== PP_1993 (Motility protein fimV) in Pseudomonas putida ==

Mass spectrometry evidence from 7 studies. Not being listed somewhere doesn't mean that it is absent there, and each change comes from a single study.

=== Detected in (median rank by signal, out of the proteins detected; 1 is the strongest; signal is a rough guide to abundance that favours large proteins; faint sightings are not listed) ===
cultured cells — rank 440 of 1800 (7 studies, 250 to 540)

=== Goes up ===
acetate vs glucose as carbon source — Pseudomonas putida KT2440 wild-type strain cultures — 1.8× (n=3)

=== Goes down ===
acetate-evolved clone vs parental strain, both grown in 100 mM acetate — genome-reduced Pseudomonas putida KT2440 SEM1.4 cells grown on acetate minimal medium — 1.8× (n=4)